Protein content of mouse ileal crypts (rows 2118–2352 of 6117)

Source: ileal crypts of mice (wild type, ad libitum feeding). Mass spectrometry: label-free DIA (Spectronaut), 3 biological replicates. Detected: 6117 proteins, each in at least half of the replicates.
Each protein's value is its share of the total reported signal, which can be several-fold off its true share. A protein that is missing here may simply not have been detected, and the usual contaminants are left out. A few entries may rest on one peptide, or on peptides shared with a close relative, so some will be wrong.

gene	accession	share (ppm)
L1cam	P11627	65
Asl	Q91YI0	65
Retnlb	Q99P86	65
Pcyt2	Q922E4	65
Nop2	Q922K7	65
Polr2e	Q80UW8	65
Dek	Q7TNV0	65
Wasf2	Q8BH43	65
Drg2	Q9QXB9	65
Bcl2l14	Q9CPT0	65
Prpf4	Q9DAW6	65
Nploc4	P60670	65
Sgta	Q8BJU0	65
Mesd	Q9ERE7	64
Arl2	Q9D0J4	64
Arpc3	Q9JM76	64
Sorbs2	Q3UTJ2	64
Rnase4	Q9JJH1	64
Mical1	Q8VDP3	64
H2-Aa	P14434	64
Mix23	Q8R3Q6	64
Ppif	Q99KR7	64
Cd177	Q8R2S8	64
Ufd1	P70362	64
Gusb	P12265	64
Mgat2	Q921V5	64
Nfs1	Q9Z1J3	64
Lamtor5	Q9D1L9	64
Scamp1	Q8K021	64
Gstm1	P10649	64
Lemd2	Q6DVA0	64
Diaph1	O08808	64
Znf207	Q9JMD0	64
Usp9x	P70398	64
Usp15	Q8R5H1	64
Gtpbp1	O08582	64
Tubb2b	Q9CWF2	64
Pkp4	Q68FH0	64
Cul3	Q9JLV5	64
Ppfia2	Q8BSS9	64
Exosc1	Q9DAA6	64
Sh3bgrl	Q9JJU8	64
Cops3	O88543	63
Pisd	Q8BSF4	63
Gfm2	Q8R2Q4	63
Cd9	P40240	63
Mia2	Q91ZV0	63
Acsf3	Q3URE1	63
Gsk3b	Q9WV60	63
Prmt5	Q8CIG8	63
Add3	Q9QYB5	63
Skic8	Q9ERF3	63
Hspb1	P14602	63
Tbrg4	Q91YM4	63
Selenot	P62342	63
Hsph1	Q61699	63
Fuca1	Q99LJ1	63
Pars2	Q8CFI5	63
Cryl1	Q99KP3	63
Mrto4	Q9D0I8	63
Aga	Q64191	63
Cops4	O88544	63
Mrpl39	Q9JKF7	62
Emc7	Q9EP72	62
Cnbp	P53996	62
Smg5	Q6ZPY2	62
Znf706	Q9D115	62
Ufsp2	Q99K23	62
Slc25a35	Q5SWT3	62
Stx4	P70452	62
Naxe	Q8K4Z3	62
Rhot2	Q8JZN7	62
Eps8l3	Q91WL0	62
Sgsm3	Q8VCZ6	62
Ppig	A2AR02	62
Atl2	Q6PA06	62
Dnajc9	Q91WN1	62
Gpat3	Q8C0N2	62
Utp18	Q5SSI6	62
Rrp9	Q91WM3	62
S100a13	P97352	62
Cul5	Q9D5V5	62
Timm44	O35857	62
Dctn1	O08788	62
Mapk9	Q9WTU6	62
Mrpl28	Q9D1B9	62
Sult2b1	O35400	62
Cnot3	Q8K0V4	62
Ggh	Q9Z0L8	62
Timm10	P62073	62
Aqr	Q8CFQ3	62
Eif2b2	Q99LD9	62
Cyp20a1	Q8BKE6	62
Strbp	Q91WM1	61
Pds5a	Q6A026	61
Golph3l	Q8R088	61
Smpd3	Q9JJY3	61
Pdk3	Q922H2	61
Tpt1	P63028	61
Arpp19	P56212	61
Agtrap	Q9WVK0	61
Rhoa	Q9QUI0	61
Wdr77	Q99J09	61
Mrps31	Q61733	61
Mrpl17	Q9D8P4	61
Prpf31	Q8CCF0	61
Mrps15	Q9DC71	61
Eif2b1	Q99LC8	61
Naxd	Q9CZ42	61
Serpinc1	P32261	61
Hpcal1	P62748	61
Agpat4	Q8K4X7	61
Rpa2	Q62193	61
Rabif	Q91X96	61
Nit1	Q8VDK1	61
Qdpr	Q8BVI4	61
Eral1	Q9CZU4	61
Fuca2	Q99KR8	61
Ubap2l	Q80X50	61
Vps4b	P46467	61
Itga3	Q62470	61
Rab5a	Q9CQD1	60
Arhgap17	Q3UIA2	60
Smarca4	Q3TKT4	60
Zcchc8	Q9CYA6	60
Stxbp2	Q64324	60
Nup160	Q9Z0W3	60
Bckdk	O55028	60
Vsig10	D3YX43	60
Alcam	Q61490	60
Pef1	Q8BFY6	60
Prkra	Q9WTX2	60
Sphk2	Q9JIA7	60
Rdh13	Q8CEE7	60
Otud6b	Q8K2H2	60
Ubl5	Q9EPV8	60
Slc35c1	Q8BLX4	60
Ostf1	Q62422	60
Afg3l1	Q920A7	60
Klhl9/Klhl13	Q6ZPT1	60
Gpaa1	Q9WTK3	60
Usp7	Q6A4J8	60
Mep1a	P28825	59
Ces1c	P23953	59
Ranbp3	Q9CT10	59
Ppt2	O35448	59
Ddx6	P54823	59
Igf2bp2	Q5SF07	59
Acot11	Q8VHQ9	59
Casp6	O08738	59
Kdsr	Q6GV12	59
Tial1	P70318	59
Anapc4	Q91W96	59
Psmb9	P28076	59
Eml2	Q7TNG5	59
Zfpl1	Q9DB43	59
Nucks1	Q80XU3	59
Sf3a3	Q9D554	59
Cpne1	Q8C166	59
Fam91a1	Q3UVG3	59
Sppl2a	Q9JJF9	59
Tmx2	Q9D710	59
Pnpo	Q91XF0	59
Psat1	Q99K85	58
Fam241b	Q9D882	58
Nck2	O55033	58
Pdhx	Q8BKZ9	58
Hibch	Q8QZS1	58
Vrk1	Q80X41	58
Sec23a	Q01405	58
Pbdc1	Q9D0B6	58
Rfc4	Q99J62	58
Chd8	Q09XV5	58
Cystm1	Q8K353	58
Arhgef16	Q3U5C8	58
Galnt6	Q8C7U7	58
Mrps14	Q9CR88	58
Dmac1	Q9CQ00	58
Pdcd11	Q6NS46	58
Hmgcl	P38060	58
Chd7	A2AJK6	58
Camk2d	Q6PHZ2	58
Afg1l	Q3V384	58
Vps36	Q91XD6	58
Sdhc	Q9CZB0	58
Golga2	Q921M4	58
Adam10	O35598	58
Supt4h1a/Supt4h1b	P63271	58
Zc3h14	Q8BJ05	58
Sf3a2	Q62203	58
Wdr5	P61965	58
Sart1	Q9Z315	58
Ppp3cb	P48453	58
Pfdn2	O70591	58
Rimoc1	Q8BR90	57
Sdcbp	O08992	57
Tubg1	P83887	57
Ftsj3	Q9DBE9	57
Pfdn5	Q9WU28	57
Laptm4a	Q60961	57
Mpc1	P63030	57
Abhd16a	Q9Z1Q2	57
G6pc3	Q6NSQ9	57
Lrrc40	Q9CRC8	57
Armc8	Q9DBR3	57
Gspt1	Q8R050	57
Senp8	Q9D2Z4	57
Slc26a2	Q62273	57
Steap3	Q8CI59	57
Pom121	Q8K3Z9	57
P01723	P01723	57
Gpt	Q8QZR5	57
Dnmbp	Q6TXD4	57
Ube2a	Q9Z255	57
Bles03	Q8VD62	57
Thoc3	Q8VE80	57
mt-Nd3	P03899	57
Map2k1	P31938	57
Ca8	P28651	57
Tns3	Q5SSZ5	57
Zc3hav1	Q3UPF5	57
Tsg101	Q61187	57
Tomm6	Q9CQN3	57
Dync1i2	O88487	57
Adprh	P54923	57
Cstf1	Q99LC2	57
Lxn	P70202	57
Hid1	Q8R1F6	57
Strn	O55106	57
Pdzd11	Q9CZG9	57
Rcn2	Q8BP92	57
Septin10	Q8C650	57
Tmem230	Q8CIB6	57
Sub1	P11031	57
Ykt6	Q9CQW1	57